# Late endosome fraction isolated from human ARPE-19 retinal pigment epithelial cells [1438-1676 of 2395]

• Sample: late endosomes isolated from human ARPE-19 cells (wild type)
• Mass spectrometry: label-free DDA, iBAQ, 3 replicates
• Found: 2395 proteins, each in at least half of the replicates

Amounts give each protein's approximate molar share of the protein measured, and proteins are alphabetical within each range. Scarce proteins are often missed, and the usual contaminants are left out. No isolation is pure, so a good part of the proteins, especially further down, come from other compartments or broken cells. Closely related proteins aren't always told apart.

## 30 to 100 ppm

| gene name | accession | protein name |
| --- | --- | --- |
| NHERF2 | Q15599 | Na(+)/H(+) exchange regulatory cofactor NHE-RF2 |
| PPL | O60437 | Periplakin |
| RRAGA | Q7L523 | Ras-related GTP-binding protein A |

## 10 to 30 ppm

| symbol | protein id | name |
| --- | --- | --- |
| ABCA3 | Q99758 | Phospholipid-transporting ATPase ABCA3 |
| ACSL5 | Q9ULC5 | Long-chain-fatty-acid--CoA ligase 5 |
| ACTR1A/ACTR1B | P61163 | Alpha-centractin |
| ADSL | P30566 | Adenylosuccinate lyase |
| AFDN | A8MQ02 | Afadin |
| AFG3L2 | Q9Y4W6 | Mitochondrial inner membrane m-AAA protease component AFG3L2 |
| AGPAT2 | O15120 | 1-acyl-sn-glycerol-3-phosphate acyltransferase beta |
| AHCY | P23526 | Adenosylhomocysteinase |
| AHNAK2 | Q8IVF2 | Protein AHNAK2 |
| AIDA | Q96BJ3 | Axin interactor, dorsalization-associated protein |
| ANXA4 | P09525 | Annexin A4 |
| ARF5 | P84085 | ADP-ribosylation factor 5 |
| ARHGDIA | P52565 | Rho GDP-dissociation inhibitor 1 |
| ARHGEF2 | Q92974 | Rho guanine nucleotide exchange factor 2 |
| ARRB1 | P49407 | Beta-arrestin-1 |
| ARVCF | O00192 | Splicing regulator ARVCF |
| ATAD1 | Q8NBU5 | Outer mitochondrial transmembrane helix translocase |
| ATP5PB | P24539 | ATP synthase peripheral stalk subunit b, mitochondrial |
| B4GALT4 | O60513 | Beta-1,4-galactosyltransferase 4 |
| BANF1 | O75531 | Barrier-to-autointegration factor |
| BCL2L1 | Q07817 | Bcl-2-like protein 1 |
| BCL2L13 | Q9BXK5 | Bcl-2-like protein 13 |
| BDH2 | Q9BUT1 | Dehydrogenase/reductase SDR family member 6 |
| BORCS5 | Q969J3 | BLOC-1-related complex subunit 5 |
| CAPN6 | Q9Y6Q1 | Calpain-6 |
| CAPZA1 | P52907 | F-actin-capping protein subunit alpha-1 |
| CAPZA2 | P47755 | F-actin-capping protein subunit alpha-2 |
| CCDC81 | Q6ZN84 | Coiled-coil domain-containing protein 81 |
| CCPG1 | Q9ULG6 | Cell cycle progression protein 1 |
| CCT2 | P78371 | T-complex protein 1 subunit beta |
| CCT3 | P49368 | T-complex protein 1 subunit gamma |
| CD99L2 | Q8TCZ2 | CD99 antigen-like protein 2 |
| CDC42EP1 | Q00587 | Cdc42 effector protein 1 |
| CHMP5 | Q9NZZ3 | Charged multivesicular body protein 5 |
| CHP1 | Q99653 | Calcineurin B homologous protein 1 |
| CLIC1 | O00299 | Chloride intracellular channel protein 1 |
| CLMP | Q9H6B4 | CXADR-like membrane protein |
| CLSTN2 | Q9H4D0 | Calsyntenin-2 |
| CLTA | P09496 | Clathrin light chain A |
| CNST | Q6PJW8 | Consortin |
| COMMD10 | Q9Y6G5 | COMM domain-containing protein 10 |
| COMMD6 | Q7Z4G1 | COMM domain-containing protein 6 |
| COPZ1 | P61923 | Coatomer subunit zeta-1 |
| COX4I1 | P13073 | Cytochrome c oxidase subunit 4 isoform 1, mitochondrial |
| COX6C | P09669 | Cytochrome c oxidase subunit 6C |
| CRNN | Q9UBG3 | Cornulin |
| CSNK1G3 | Q9Y6M4 | Casein kinase I isoform gamma-3 |
| CTSA | P10619 | Lysosomal protective protein |
| CTSL | P07711 | Procathepsin L |
| CYFIP2 | Q96F07 | Cytoplasmic FMR1-interacting protein 2 |
| CYRIB | Q9NUQ9 | CYFIP-related Rac1 interactor B |
| DECR2 | Q9NUI1 | Peroxisomal 2,4-dienoyl-CoA reductase [(3E)-enoyl-CoA-producing] |
| DHRS7B | Q6IAN0 | Dehydrogenase/reductase SDR family member 7B |
| DHRSX | Q8N5I4 | Polyprenol dehydrogenase |
| DIABLO | Q9NR28 | Diablo IAP-binding mitochondrial protein |
| DIPK1A | Q5T7M9 | Divergent protein kinase domain 1A |
| DKFZp686J1372 | Q5HYB6 | Epididymis luminal protein 189 |
| DNAJA2 | O60884 | DnaJ homolog subfamily A member 2 |
| DNASE1L1 | P49184 | Deoxyribonuclease-1-like 1 |
| DNASE2 | O00115 | Deoxyribonuclease-2-alpha |
| DPP7 | Q9UHL4 | Dipeptidyl peptidase 2 |
| DPYSL2 | Q16555 | Dihydropyrimidinase-related protein 2 |
| DSTN | P60981 | Destrin |
| EEF1E1 | O43324 | Eukaryotic translation elongation factor 1 epsilon-1 |
| EFR3A | Q14156 | Protein EFR3 homolog A |
| EHD2 | Q9NZN4 | EH domain-containing protein 2 |
| EIF4A1 | P60842 | Eukaryotic initiation factor 4A-I |
| EIF5A/EIF5A2/EIF5AL1 | P63241 | Eukaryotic translation initiation factor 5A-1 |
| ENTPD4 | Q9Y227 | Ectonucleoside triphosphate diphosphohydrolase 4 |
| EPB41L5 | Q9HCM4 | Band 4.1-like protein 5 |
| ERAP2 | Q6P179 | Endoplasmic reticulum aminopeptidase 2 |
| ERBIN | Q96RT1 | Erbin |
| EXOC1 | Q9NV70 | Exocyst complex component 1 |
| EXOC3 | O60645 | Exocyst complex component 3 |
| EXOC4 | Q96A65 | Exocyst complex component 4 |
| EXOC5 | O00471 | Exocyst complex component 5 |
| EXT2 | Q93063 | Exostosin-2 |
| FAM219A | Q8IW50 | Protein FAM219A |
| FAM219B | Q5XKK7 | Protein FAM219B |
| FAR1 | Q8WVX9 | Fatty acyl-CoA reductase 1 |
| FUCA2 | Q9BTY2 | Plasma alpha-L-fucosidase |
| FUS | P35637 | RNA-binding protein FUS |
| FYCO1 | Q9BQS8 | FYVE and coiled-coil domain-containing protein 1 |
| FYN | P06241 | Tyrosine-protein kinase Fyn |
| FZD1 | Q9UP38 | Frizzled-1 |
| GAA | P10253 | Lysosomal alpha-glucosidase |
| GAS6 | Q14393 | Growth arrest-specific protein 6 |
| GLB1 | P16278 | Beta-galactosidase |
| GLB1L2 | Q8IW92 | Beta-galactosidase-1-like protein 2 |
| GNPTG | Q9UJJ9 | N-acetylglucosamine-1-phosphotransferase subunit gamma |
| GOT2 | P00505 | Aspartate aminotransferase, mitochondrial |
| GSDME | O60443 | Gasdermin-E |
| GSN | P06396 | Gelsolin |
| GSR | P00390 | Glutathione reductase, mitochondrial |
| GSTP1 | P09211 | Glutathione S-transferase P |
| GUSB | P08236 | Beta-glucuronidase |
| H1-10 | Q92522 | Histone H1.10 |
| HERPUD1 | Q15011 | Homocysteine-responsive endoplasmic reticulum-resident ubiquitin-like domain member 1 protein |
| HMGCS1 | Q01581 | Hydroxymethylglutaryl-CoA synthase, cytoplasmic |
| HNRNPU | Q00839 | Heterogeneous nuclear ribonucleoprotein U |
| HOMER3 | Q9NSC5 | Homer protein homolog 3 |
| HPCAL1/HPCA | P37235 | Hippocalcin-like protein 1 |
| HPS1 | Q92902 | BLOC-3 complex member HPS1 |
| HSPA13 | P48723 | Heat shock 70 kDa protein 13 |
| HSPD1 | P10809 | 60 kDa heat shock protein, mitochondrial |
| HSPG2 | P98160 | Basement membrane-specific heparan sulfate proteoglycan core protein |
| IFNGR1 | P15260 | Interferon gamma receptor 1 |
| IL18 | Q14116 | Interleukin-18 |
| IMPDH2 | P12268 | Inosine-5'-monophosphate dehydrogenase 2 |
| INSIG2 | Q9Y5U4 | Insulin-induced gene 2 protein |
| ITGB3 | P05106 | Integrin beta-3 |
| JAK1 | P23458 | Tyrosine-protein kinase JAK1 |
| JPH1 | Q9HDC5 | Junctophilin-1 |
| KPNB1 | Q14974 | Importin subunit beta-1 |
| LAMB2 | P55268 | Laminin subunit beta-2 |
| LRRC57 | Q8N9N7 | Leucine-rich repeat-containing protein 57 |
| LRRC8A | Q8IWT6 | Volume-regulated anion channel subunit LRRC8A |
| LRRN4CL | Q8ND94 | LRRN4 C-terminal-like protein |
| LSG1 | Q9H089 | Large subunit GTPase 1 homolog |
| LSR | Q86X29 | Lipolysis-stimulated lipoprotein receptor |
| LTBR | P36941 | Tumor necrosis factor receptor superfamily member 3 |
| LUC7L3 | O95232 | Luc7-like protein 3 |
| LYPLA2 | O95372 | Acyl-protein thioesterase 2 |
| MANSC1 | Q9H8J5 | MANSC domain-containing protein 1 |
| MAP4 | P27816 | Microtubule-associated protein 4 |
| MCOLN3 | Q8TDD5 | Mucolipin-3 |
| MFSD6 | Q6ZSS7 | Major facilitator superfamily domain-containing protein 6 |
| MGRN1 | O60291 | E3 ubiquitin-protein ligase MGRN1 |
| MPRIP | Q6WCQ1 | Myosin phosphatase Rho-interacting protein |
| MVB12A | Q96EY5 | Multivesicular body subunit 12A |
| MYL1/MYL3 | P05976 | Myosin light chain 1/3, skeletal muscle isoform |
| MYO1E | Q12965 | Unconventional myosin-Ie |
| NAP1L4 | Q99733 | Nucleosome assembly protein 1-like 4 |
| NARS1 | O43776 | Asparagine--tRNA ligase, cytoplasmic |
| NBAS | A2RRP1 | NBAS subunit of NRZ tethering complex |
| NCKAP1 | Q9Y2A7 | Nck-associated protein 1 |
| NEO1 | Q92859 | Neogenin |
| NHSL3 | Q9P206 | NHS-like protein 3 |
| NUMBL | Q9Y6R0 | Numb-like protein |
| ORAI3 | Q9BRQ5 | Protein orai-3 |
| OS9 | Q13438 | Protein OS-9 |
| PALM | O75781 | Paralemmin-1 |
| PCYOX1L | Q8NBM8 | Prenylcysteine oxidase 1-like |
| PEX14 | O75381 | Peroxisomal membrane protein PEX14 |
| PFKL | P17858 | ATP-dependent 6-phosphofructokinase, liver type |
| PGAP4 | Q9BRR3 | GPI-N-acetylgalactosamine transferase PGAP4 |
| PGAP6 | Q9HCN3 | Post-GPI attachment to proteins factor 6 |
| PGD | P52209 | 6-phosphogluconate dehydrogenase, decarboxylating |
| PGM5 | Q15124 | Phosphoglucomutase-like protein 5 |
| PIGG | Q5H8A4 | GPI ethanolamine phosphate transferase 2, catalytic subunit |
| PIGS | Q96S52 | GPI-anchor transamidase component PIGS |
| PIK3C3 | Q8NEB9 | Phosphatidylinositol 3-kinase catalytic subunit type 3 |
| PKN2 | Q16513 | Serine/threonine-protein kinase N2 |
| PLEKHA7 | E9PKC0 | Pleckstrin homology domain-containing family A member 7 |
| PPP1R12A | O14974 | Protein phosphatase 1 regulatory subunit 12A |
| PPP1R18 | Q6NYC8 | Phostensin |
| PPT1 | P50897 | Palmitoyl-protein thioesterase 1 |
| PREB | Q9HCU5 | Guanine nucleotide-exchange factor SEC12 |
| PRSS23 | O95084 | Serine protease 23 |
| PSEN2 | P49810 | Presenilin-2 |
| PSMA5 | P28066 | Proteasome subunit alpha type-5 |
| PSMA7 | O14818 | Proteasome subunit alpha type-7 |
| PSMB5 | P28074 | Proteasome subunit beta type-5 |
| PSMD3 | O43242 | 26S proteasome non-ATPase regulatory subunit 3 |
| PSMD8 | P48556 | 26S proteasome non-ATPase regulatory subunit 8 |
| PTPRE | P23469 | Receptor-type tyrosine-protein phosphatase epsilon |
| PTPRM | P28827 | Receptor-type tyrosine-protein phosphatase mu |
| PXDN | Q92626 | Peroxidasin homolog |
| QSOX1 | O00391 | Sulfhydryl oxidase 1 |
| RAB3D | O95716 | Ras-related protein Rab-3D |
| RAB43 | Q86YS6 | Ras-related protein Rab-43 |
| RACK1 | P63244 | Small ribosomal subunit protein RACK1 |
| RAP2A | P10114 | Ras-related protein Rap-2a |
| REEP3 | Q6NUK4 | Receptor expression-enhancing protein 3 |
| REEP6 | Q96HR9 | Receptor expression-enhancing protein 6 |
| RGS7 | P49802 | Regulator of G-protein signaling 7 |
| RHOJ | Q9H4E5 | Rho-related GTP-binding protein RhoJ |
| RNF5 | Q99942 | E3 ubiquitin-protein ligase RNF5 |
| ROCK1 | Q13464 | Rho-associated protein kinase 1 |
| RPS24 | P62847 | Small ribosomal subunit protein eS24 |
| RPSA | P08865 | Small ribosomal subunit protein uS2 |
| SARS1 | P49591 | Serine--tRNA ligase, cytoplasmic |
| SBDS | Q9Y3A5 | Ribosome maturation protein SBDS |
| SBF1 | O95248 | Myotubularin-related protein 5 |
| SCFD1 | Q8WVM8 | Sec1 family domain-containing protein 1 |
| SGMS1 | Q86VZ5 | Phosphatidylcholine:ceramide cholinephosphotransferase 1 |
| SH3BP4 | Q9P0V3 | SH3 domain-binding protein 4 |
| SHROOM3 | Q8TF72 | Protein Shroom3 |
| SIAE | Q9HAT2 | Sialate O-acetylesterase |
| SLC20A2 | Q08357 | Sodium-dependent phosphate transporter 2 |
| SLC27A1 | Q6PCB7 | Long-chain fatty acid transport protein 1 |
| SLC27A2 | O14975 | Long-chain fatty acid transport protein 2 |
| SLC35F2 | Q8IXU6 | Solute carrier family 35 member F2 |
| SLC41A2 | Q96JW4 | Solute carrier family 41 member 2 |
| SLC44A1 | Q8WWI5 | Choline transporter-like protein 1 |
| SLC4A7 | E9PFN4 | Anion exchange protein |
| SLC66A2 | Q8N2U9 | Solute carrier family 66 member 2 |
| SLC6A15 | Q9H2J7 | Sodium-dependent neutral amino acid transporter B(0)AT2 |
| SLC9A6 | Q92581 | Sodium/hydrogen exchanger 6 |
| SLITRK4 | Q8IW52 | SLIT and NTRK-like protein 4 |
| SNX11 | Q9Y5W9 | Sorting nexin-11 |
| SNX9 | Q9Y5X1 | Sorting nexin-9 |
| SOD2 | P04179 | Superoxide dismutase [Mn], mitochondrial |
| SOD3 | P08294 | Extracellular superoxide dismutase [Cu-Zn] |
| SYNJ2BP | P57105 | Synaptojanin-2-binding protein |
| TAGLN | Q01995 | Transgelin |
| TALDO1 | P37837 | Transaldolase |
| TAX1BP1 | Q86VP1 | Tax1-binding protein 1 |
| THBS1 | P07996 | Thrombospondin-1 |
| TMEM151A | Q8N4L1 | Transmembrane protein 151A |
| TMEM214 | Q6NUQ4 | Transmembrane protein 214 |
| TMPO | P42167 | Lamina-associated polypeptide 2, isoforms beta/gamma |
| TMX4 | Q9H1E5 | Thioredoxin-related transmembrane protein 4 |
| TNIK | Q9UKE5 | TRAF2 and NCK-interacting protein kinase |
| TOR1AIP1 | Q5JTV8 | Torsin-1A-interacting protein 1 |
| TOR4A | Q9NXH8 | Torsin-4A |
| TPBG | Q13641 | Trophoblast glycoprotein |
| TPST2 | O60704 | Protein-tyrosine sulfotransferase 2 |
| TRAM2 | Q15035 | Translocating chain-associated membrane protein 2 |
| TRAPPC9 | Q96Q05 | Trafficking protein particle complex subunit 9 |
| TREX1 | Q9NSU2 | Three-prime repair exonuclease 1 |
| TXNIP | Q9H3M7 | Thioredoxin-interacting protein |
| UGCG | Q16739 | Ceramide glucosyltransferase |
| UNC93B1 | Q9H1C4 | Protein unc-93 homolog B1 |
| VANGL1 | Q8TAA9 | Vang-like protein 1 |
| VCL | P18206 | Vinculin |
| VIPAS39 | Q9H9C1 | Spermatogenesis-defective protein 39 homolog |
| VPS28 | Q9UK41 | Vacuolar protein sorting-associated protein 28 homolog |
| VPS36 | Q86VN1 | Vacuolar protein-sorting-associated protein 36 |
| WASF2 | Q9Y6W5 | Actin-binding protein WASF2 |
| WWOX | Q9NZC7 | WW domain-containing oxidoreductase |
| XRCC6 | P12956 | X-ray repair cross-complementing protein 6 |
| YKT6 | O15498 | Synaptobrevin homolog YKT6 |
| ZDHHC15 | Q96MV8 | Palmitoyltransferase ZDHHC15 |
| ZFYVE21 | Q9BQ24 | Zinc finger FYVE domain-containing protein 21 |
| ZW10 | O43264 | Centromere/kinetochore protein zw10 homolog |